Title: RCOR1, Uncharacterized protein in Gallus gallus

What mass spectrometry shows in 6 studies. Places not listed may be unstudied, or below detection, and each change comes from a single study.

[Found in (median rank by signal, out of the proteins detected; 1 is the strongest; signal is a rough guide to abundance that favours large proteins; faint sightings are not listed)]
  midbrain [rank 1400 of 5800 (1 study)]
  bursa of Fabricius (Gallus gallus with Reticuloendotheliosis virus) [rank 1500 of 5600 (1 study)]
  chondrogenic micromass culture [rank 1900 of 5900 (1 study)]
  DT40 cells [rank 1900 of 5100 (2 studies, 1500 to 2400)]

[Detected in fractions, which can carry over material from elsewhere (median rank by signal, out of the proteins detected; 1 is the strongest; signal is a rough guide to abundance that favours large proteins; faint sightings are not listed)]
  DT40 cells, chromatin [rank 1100 of 5700 (1 study)]

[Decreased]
  day 15 vs day 1 of chondrogenic culture [chondrogenic micromass cultures from chicken embryonic limb bud chondroprogenitor cells]: 2-fold (n=3)
  day 6 vs day 1 of chondrogenic culture [chondrogenic micromass cultures from chicken embryonic limb bud chondroprogenitor cells]: 1.6-fold (n=3)

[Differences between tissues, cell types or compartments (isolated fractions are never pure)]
  migrasomes (collagen) vs cell body [Gallus gallus embryo cells]: 1.5-fold lower (n=3)
  migrasomes (trypsin) vs cell body [Gallus gallus embryo cells]: 1.3-fold lower (n=2)